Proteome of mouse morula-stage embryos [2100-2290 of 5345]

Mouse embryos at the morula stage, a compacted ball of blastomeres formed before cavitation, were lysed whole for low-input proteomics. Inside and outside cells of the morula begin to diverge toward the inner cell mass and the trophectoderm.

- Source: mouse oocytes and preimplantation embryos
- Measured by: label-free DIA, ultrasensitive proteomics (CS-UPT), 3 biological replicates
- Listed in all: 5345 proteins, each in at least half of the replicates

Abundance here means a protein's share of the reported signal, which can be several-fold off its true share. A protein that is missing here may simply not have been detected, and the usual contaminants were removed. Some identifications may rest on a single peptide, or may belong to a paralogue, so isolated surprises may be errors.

| Gene | Name | Abundance (ppm) | Detected in |
| --- | --- | --- | --- |
| Ndufc2 | NADH dehydrogenase [ubiquinone] 1 subunit C2 | 56 | 3/3 |
| Nlrp9c | NACHT, LRR and PYD domains-containing protein 9C | 56 | 3/3 |
| Dtl | Denticleless protein homolog | 56 | 3/3 |
| Romo1 | Reactive oxygen species modulator 1 | 56 | 3/3 |
| Ankrd10 | Ankyrin repeat domain-containing protein 10 | 56 | 3/3 |
| Sf3b6 | Splicing factor 3B subunit 6 | 56 | 3/3 |
| Hspbp1 | Hsp70-binding protein 1 | 56 | 3/3 |
| Otud6b | Deubiquitinase OTUD6B | 56 | 3/3 |
| R3hcc1 | R3H and coiled-coil domain-containing protein 1 | 56 | 3/3 |
| Timm23 | Mitochondrial import inner membrane translocase subunit Tim23 | 56 | 3/3 |
| Raly | RNA-binding protein Raly | 55 | 3/3 |
| Men1 | Menin | 55 | 3/3 |
| Psap | Prosaposin | 55 | 3/3 |
| Srp9 | Signal recognition particle 9 kDa protein | 55 | 3/3 |
| Casc3 | Protein CASC3 | 55 | 3/3 |
| Oosp1 | Oocyte-secreted protein 1 | 55 | 3/3 |
| Pak1 | Serine/threonine-protein kinase PAK 1 | 55 | 3/3 |
| Szt2 | KICSTOR complex protein SZT2 | 55 | 3/3 |
| Mrps25 | Small ribosomal subunit protein mS25 | 55 | 3/3 |
| Cmtr2 | Cap-specific mRNA (nucleoside-2'-O-)-methyltransferase 2 | 55 | 3/3 |
| Rpa2 | Replication protein A 32 kDa subunit | 55 | 3/3 |
| Pdpr | Pyruvate dehydrogenase phosphatase regulatory subunit, mitochondrial | 55 | 3/3 |
| Cnn3 | Calponin-3 | 55 | 3/3 |
| Tmem30a | Cell cycle control protein 50A | 55 | 3/3 |
| Bcl2l14 | Apoptosis facilitator Bcl-2-like protein 14 | 55 | 3/3 |
| Atp6v1f | V-type proton ATPase subunit F | 55 | 3/3 |
| Gins3 | DNA replication complex GINS protein PSF3 | 55 | 3/3 |
| Hip1r | Huntingtin-interacting protein 1-related protein | 55 | 3/3 |
| Znf638 | Zinc finger protein 638 | 55 | 3/3 |
| Gdap2 | Ganglioside-induced differentiation-associated protein 2 | 54 | 3/3 |
| Slco3a1 | Solute carrier organic anion transporter family member 3A1 | 54 | 2/3 |
| Wbp2 | WW domain-binding protein 2 | 54 | 3/3 |
| Ccdc88b | Coiled-coil domain-containing protein 88B | 54 | 3/3 |
| Bpnt1 | 3'(2'),5'-bisphosphate nucleotidase 1 | 54 | 3/3 |
| Sco2 | Protein SCO2 homolog, mitochondrial | 54 | 3/3 |
| Hic2 | Hypermethylated in cancer 2 protein | 54 | 3/3 |
| Arfgap2 | ADP-ribosylation factor GTPase-activating protein 2 | 54 | 3/3 |
| Ppm1l | Protein phosphatase 1L | 54 | 3/3 |
| Dhrs1 | Dehydrogenase/reductase SDR family member 1 | 54 | 3/3 |
| Lhfpl2 | LHFPL tetraspan subfamily member 2 protein | 54 | 3/3 |
| Nom1 | Nucleolar MIF4G domain-containing protein 1 | 54 | 3/3 |
| Rap1b | Ras-related protein Rap-1b | 54 | 3/3 |
| Rnf2 | E3 ubiquitin-protein ligase RING2 | 54 | 3/3 |
| Faah | Fatty-acid amide hydrolase 1 | 54 | 3/3 |
| Hsdl2 | Hydroxysteroid dehydrogenase-like protein 2 | 54 | 3/3 |
| Dppa4 | Developmental pluripotency-associated protein 4 | 54 | 3/3 |
| Lyar | Cell growth-regulating nucleolar protein | 54 | 3/3 |
| Epb41l5 | Band 4.1-like protein 5 | 54 | 3/3 |
| Gcat | 2-amino-3-ketobutyrate coenzyme A ligase, mitochondrial | 54 | 3/3 |
| Tmco1 | Calcium load-activated calcium channel | 54 | 3/3 |
| Spart | Spartin | 53 | 3/3 |
| Rps6ka3 | Ribosomal protein S6 kinase alpha-3 | 53 | 3/3 |
| Oga | Protein O-GlcNAcase | 53 | 3/3 |
| Cpox | Oxygen-dependent coproporphyrinogen-III oxidase, mitochondrial | 53 | 3/3 |
| Stmn1 | Stathmin | 53 | 3/3 |
| Atg14 | Beclin 1-associated autophagy-related key regulator | 53 | 3/3 |
| Tnfaip8 | Tumor necrosis factor alpha-induced protein 8 | 53 | 3/3 |
| Atp5mj | ATP synthase F(0) complex subunit j, mitochondrial | 53 | 3/3 |
| Ttc5 | Tetratricopeptide repeat protein 5 | 53 | 3/3 |
| Usp16 | Ubiquitin carboxyl-terminal hydrolase 16 | 53 | 3/3 |
| Map7 | Ensconsin | 53 | 3/3 |
| Wars2 | Tryptophan--tRNA ligase, mitochondrial | 53 | 3/3 |
| Hectd1 | E3 ubiquitin-protein ligase HECTD1 | 53 | 3/3 |
| Mfn1 | Mitofusin-1 | 53 | 3/3 |
| Crnkl1 | Crooked neck-like protein 1 | 53 | 3/3 |
| Ptpn18 | Tyrosine-protein phosphatase non-receptor type 18 | 53 | 3/3 |
| Acbd5 | Acyl-CoA-binding domain-containing protein 5 | 53 | 3/3 |
| Dnajc9 | DnaJ homolog subfamily C member 9 | 53 | 3/3 |
| Mrpl58 | Large ribosomal subunit protein mL62 | 53 | 3/3 |
| Etfdh | Electron transfer flavoprotein-ubiquinone oxidoreductase, mitochondrial | 53 | 3/3 |
| Chmp2b | Charged multivesicular body protein 2b | 53 | 3/3 |
| Add2 | Beta-adducin | 53 | 3/3 |
| Fhad1 | Forkhead-associated domain-containing protein 1 | 53 | 3/3 |
| Son | Protein SON | 53 | 3/3 |
| Ttk | Dual specificity protein kinase TTK | 53 | 3/3 |
| Safb2 | Scaffold attachment factor B2 | 53 | 3/3 |
| Znrd2 | Protein ZNRD2 | 53 | 3/3 |
| Wipf2 | WAS/WASL-interacting protein family member 2 | 52 | 3/3 |
| Ppa2 | Inorganic pyrophosphatase 2, mitochondrial | 52 | 3/3 |
| Serpinb5 | Serpin B5 | 52 | 2/3 |
| Lars2 | Probable leucine--tRNA ligase, mitochondrial | 52 | 3/3 |
| H2ac21 | Histone H2A type 2-B | 52 | 3/3 |
| Psmg2 | Proteasome assembly chaperone 2 | 52 | 3/3 |
| Incenp | Inner centromere protein | 52 | 3/3 |
| Cacybp | Calcyclin-binding protein | 52 | 3/3 |
| Scamp2 | Secretory carrier-associated membrane protein 2 | 52 | 3/3 |
| Amt | Aminomethyltransferase, mitochondrial | 52 | 3/3 |
| Atp5pf | ATP synthase peripheral stalk subunit F6, mitochondrial | 52 | 3/3 |
| Zc3h11a | Zinc finger CCCH domain-containing protein 11A | 52 | 3/3 |
| Trafd1 | TRAF-type zinc finger domain-containing protein 1 | 52 | 3/3 |
| Exosc3 | Exosome complex component RRP40 | 52 | 3/3 |
| Spg7 | Mitochondrial inner membrane m-AAA protease component paraplegin | 52 | 3/3 |
| Tm7sf3 | Transmembrane 7 superfamily member 3 | 52 | 3/3 |
| Sco1 | Protein SCO1 homolog, mitochondrial | 52 | 3/3 |
| Q80WR5 | UPF0688 protein C1orf174 homolog | 52 | 3/3 |
| Cenpv | Centromere protein V | 52 | 3/3 |
| Hsd17b12 | Very-long-chain 3-oxoacyl-CoA reductase | 52 | 3/3 |
| Ash2l | Set1/Ash2 histone methyltransferase complex subunit ASH2 | 52 | 3/3 |
| Pus7 | Pseudouridylate synthase 7 homolog | 52 | 3/3 |
| Rictor | Rapamycin-insensitive companion of mTOR | 51 | 3/3 |
| F11r | Junctional adhesion molecule A | 51 | 3/3 |
| Septin11 | Septin-11 | 51 | 3/3 |
| Ptges3 | Prostaglandin E synthase 3 | 51 | 3/3 |
| Fam234a | Protein FAM234A | 51 | 3/3 |
| Wdr43 | WD repeat-containing protein 43 | 51 | 3/3 |
| Ptgis | Prostacyclin synthase | 51 | 3/3 |
| Tdrkh | Tudor and KH domain-containing protein | 51 | 3/3 |
| Flad1 | FAD synthase | 51 | 3/3 |
| Tecr | Very-long-chain enoyl-CoA reductase | 51 | 3/3 |
| Ttc17 | Tetratricopeptide repeat protein 17 | 51 | 3/3 |
| Aldh1l1 | Cytosolic 10-formyltetrahydrofolate dehydrogenase | 51 | 3/3 |
| Txndc9 | Thioredoxin domain-containing protein 9 | 51 | 3/3 |
| Plekhf2 | Pleckstrin homology domain-containing family F member 2 | 51 | 3/3 |
| Avl9 | Late secretory pathway protein AVL9 homolog | 51 | 3/3 |
| Taf7 | Transcription initiation factor TFIID subunit 7 | 51 | 3/3 |
| Rab12 | Ras-related protein Rab-12 | 51 | 3/3 |
| Exosc4 | Exosome complex component RRP41 | 51 | 3/3 |
| Cacfd1 | Calcium channel flower homolog | 51 | 3/3 |
| Nop10 | H/ACA ribonucleoprotein complex subunit 3 | 51 | 3/3 |
| Gnl1 | Guanine nucleotide-binding protein-like 1 | 51 | 3/3 |
| Tcf20 | Transcription factor 20 | 51 | 3/3 |
| Ahsa2 | Activator of 90 kDa heat shock protein ATPase homolog 2 | 51 | 3/3 |
| Snx5 | Sorting nexin-5 | 51 | 3/3 |
| Xpnpep1 | Xaa-Pro aminopeptidase 1 | 51 | 3/3 |
| Rabac1 | Prenylated Rab acceptor protein 1 | 51 | 3/3 |
| Cast | Calpastatin | 51 | 3/3 |
| Hsdl1 | Inactive hydroxysteroid dehydrogenase-like protein 1 | 51 | 3/3 |
| Cstf3 | Cleavage stimulation factor subunit 3 | 51 | 3/3 |
| Nup35 | Nucleoporin NUP35 | 51 | 3/3 |
| Rpn2 | Dolichyl-diphosphooligosaccharide--protein glycosyltransferase subunit 2 | 51 | 3/3 |
| Mcu | Calcium uniporter protein, mitochondrial | 51 | 3/3 |
| Tax1bp1 | Tax1-binding protein 1 homolog | 51 | 3/3 |
| Ifitm3 | Interferon-induced transmembrane protein 3 | 51 | 3/3 |
| Plat | Tissue-type plasminogen activator | 50 | 3/3 |
| Rpl37a | Large ribosomal subunit protein eL43 | 50 | 3/3 |
| Surf6 | Surfeit locus protein 6 | 50 | 3/3 |
| Cdh1 | Cadherin-1 | 50 | 3/3 |
| Gemin2 | Gem-associated protein 2 | 50 | 3/3 |
| Stg | Uncharacterized protein C6orf15 homolog | 50 | 3/3 |
| Hadh | Hydroxyacyl-coenzyme A dehydrogenase, mitochondrial | 50 | 3/3 |
| Timm10 | Mitochondrial import inner membrane translocase subunit Tim10 | 50 | 3/3 |
| Slbp | Histone RNA hairpin-binding protein | 50 | 3/3 |
| Ctsl | Procathepsin L | 50 | 3/3 |
| Ranbp3 | Ran-binding protein 3 | 50 | 3/3 |
| Ampd2 | AMP deaminase 2 | 50 | 3/3 |
| Prpf31 | U4/U6 small nuclear ribonucleoprotein Prp31 | 50 | 3/3 |
| Zc3h15 | Zinc finger CCCH domain-containing protein 15 | 50 | 3/3 |
| Rmdn1 | Regulator of microtubule dynamics protein 1 | 50 | 3/3 |
| Faf2 | FAS-associated factor 2 | 50 | 3/3 |
| Zfand5 | AN1-type zinc finger protein 5 | 50 | 3/3 |
| Plpbp | Pyridoxal phosphate homeostasis protein | 50 | 3/3 |
| Hmgcl | Hydroxymethylglutaryl-CoA lyase, mitochondrial | 50 | 3/3 |
| Dnajb6 | DnaJ homolog subfamily B member 6 | 50 | 3/3 |
| Vcan | Versican core protein | 50 | 3/3 |
| Sgk1 | Serine/threonine-protein kinase Sgk1 | 50 | 3/3 |
| Zc3h6 | Zinc finger CCCH domain-containing protein 6 | 50 | 3/3 |
| Camsap1 | Calmodulin-regulated spectrin-associated protein 1 | 50 | 3/3 |
| Cops7b | COP9 signalosome complex subunit 7b | 50 | 3/3 |
| Mrps5 | Small ribosomal subunit protein uS5m | 50 | 3/3 |
| Focad | Focadhesin | 49 | 3/3 |
| Chek1 | Serine/threonine-protein kinase Chk1 | 49 | 3/3 |
| Fdx2 | Ferredoxin-2, mitochondrial | 49 | 3/3 |
| C4b | Complement C4-B | 49 | 3/3 |
| Metap1 | Methionine aminopeptidase 1 | 49 | 3/3 |
| Ddx52 | Probable ATP-dependent RNA helicase DDX52 | 49 | 3/3 |
| Snx8 | Sorting nexin-8 | 49 | 3/3 |
| Grwd1 | Glutamate-rich WD repeat-containing protein 1 | 49 | 3/3 |
| Cog4 | Conserved oligomeric Golgi complex subunit 4 | 49 | 3/3 |
| Prmt9 | Protein arginine N-methyltransferase 9 | 49 | 3/3 |
| Ado | 2-aminoethanethiol dioxygenase | 49 | 3/3 |
| Satb1 | DNA-binding protein SATB1 | 49 | 3/3 |
| Lonp2 | Lon protease homolog 2, peroxisomal | 49 | 3/3 |
| Aqr | RNA helicase aquarius | 49 | 3/3 |
| Ufl1 | E3 UFM1-protein ligase 1 | 49 | 3/3 |
| Mia2 | Melanoma inhibitory activity protein 2 | 49 | 3/3 |
| Cog3 | Conserved oligomeric Golgi complex subunit 3 | 49 | 3/3 |
| Prrc2b | Protein PRRC2B | 49 | 3/3 |
| Exosc9 | Exosome complex component RRP45 | 49 | 3/3 |
| Tmed4 | Transmembrane emp24 domain-containing protein 4 | 49 | 3/3 |
| Exosc10 | Exosome complex component 10 | 49 | 3/3 |
| Cpsf1 | Cleavage and polyadenylation specificity factor subunit 1 | 48 | 3/3 |
| Srprb | Signal recognition particle receptor subunit beta | 48 | 3/3 |
| Tk2 | Thymidine kinase 2, mitochondrial | 48 | 3/3 |
| Npc1 | NPC intracellular cholesterol transporter 1 | 48 | 3/3 |
| Ppwd1 | Peptidylprolyl isomerase domain and WD repeat-containing protein 1 | 48 | 3/3 |
| Lap3 | Cytosol aminopeptidase | 48 | 3/3 |
| Phpt1 | 14 kDa phosphohistidine phosphatase | 48 | 3/3 |
| Tnks1bp1 | 182 kDa tankyrase-1-binding protein | 48 | 3/3 |
| Scarb1 | Scavenger receptor class B member 1 | 48 | 3/3 |
| Lin7c | Protein lin-7 homolog C | 48 | 3/3 |
| Mtco1 | Cytochrome c oxidase subunit 1 | 48 | 2/3 |